Tmf1 TATA element modulatory factor 1 in Rattus norvegicus

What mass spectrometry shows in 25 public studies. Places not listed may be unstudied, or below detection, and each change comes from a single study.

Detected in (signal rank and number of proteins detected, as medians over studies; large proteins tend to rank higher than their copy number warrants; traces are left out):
- spermatocytes | no. 720 of 4300 (1 study)
- spermatids | no. 730 of 4200 (1 study)
- spinal cord | no. 1800 of 7100 (1 study)
- Sertoli cells | no. 1500 of 4400 (1 study)
- heart | no. 1700 of 4200 (4 studies, 490 to 4400)
- INS-1E cells | no. 2700 of 10000 (1 study)
- prostate | no. 1700 of 3900 (1 study)
- heart primordium | no. 2500 of 7200 (1 study)
- R28 cells | no. 2000 of 4200 (1 study)
- kidney | no. 3000 of 7600 (2 studies, 1900 to 4100)
- primitive heart tube | no. 3000 of 7100 (1 study)
- submandibular gland | no. 2500 of 4700 (1 study)
- cardiomyocytes | no. 2500 of 4800 (2 studies, 2100 to 2900)
- hippocampus | no. 3400 of 8000 (3 studies, 3300 to 4600)
- testis | no. 2900 of 5600 (1 study)
- bone marrow mesenchymal stromal cells | no. 3700 of 7300 (1 study)
- NR8383 cells | no. 3900 of 6000 (1 study)
- left atrium | no. 3800 of 5600 (1 study)
- neurointermediate lobe of pituitary | no. 4500 of 7400 (2 studies, 4300 to 4700)

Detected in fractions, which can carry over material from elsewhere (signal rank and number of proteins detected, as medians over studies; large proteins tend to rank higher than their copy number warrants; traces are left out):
- INS-1E cells, membranes | no. 1400 of 9300 (1 study)

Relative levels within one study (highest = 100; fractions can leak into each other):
- fractions of INS-1E cells: membranes 100, whole 45, nucleus 15, cytoplasm 8

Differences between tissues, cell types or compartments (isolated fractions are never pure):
- cytoplasm vs total lysate [Rattus norvegicus INS-1E cells]: 6.7x lower (n=3)
- membrane fraction vs total lysate [Rattus norvegicus INS-1E cells]: 1.9x higher (n=3)
- nucleus vs total lysate [Rattus norvegicus INS-1E cells]: 3.1x lower (n=3)

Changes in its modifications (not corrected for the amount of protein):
- S325 phosphorylation (A0A0G2JZ48): DNP vs untreated [differentiated rat L6 myotubes]: 4x higher (n=4)
- S325 phosphorylation (A0A0G2JZ48): aripiprazole vs untreated [differentiated rat L6 myotubes]: 2.4x higher (n=4)
- S327 phosphorylation (A0A0G2JZ48): aripiprazole vs untreated [differentiated rat L6 myotubes]: 1.7x higher (n=4)
- S327 phosphorylation (A0A0G2JZ48): hyperosmotic stress vs untreated [differentiated rat L6 myotubes]: 1.9x higher (n=3)
- S330 phosphorylation (A0A0G2JZ48): aripiprazole vs untreated [differentiated rat L6 myotubes]: 1.7x higher (n=4)
- S330 phosphorylation (A0A0G2JZ48): hyperosmotic stress vs untreated [differentiated rat L6 myotubes]: 1.9x higher (n=3)
- S335 phosphorylation (A0A0G2JZ48): TPA vs untreated [differentiated rat L6 myotubes]: 7x lower (n=3)
- S928 phosphorylation (A0A0G2JZ48): hyperosmotic stress vs untreated [differentiated rat L6 myotubes]: 2.2x lower (n=3)
- T929 phosphorylation (A0A0G2JZ48): cyclosporine A (3 weeks) vs saline vehicle [kidney of Wistar rats]: 1.4x higher (n=4)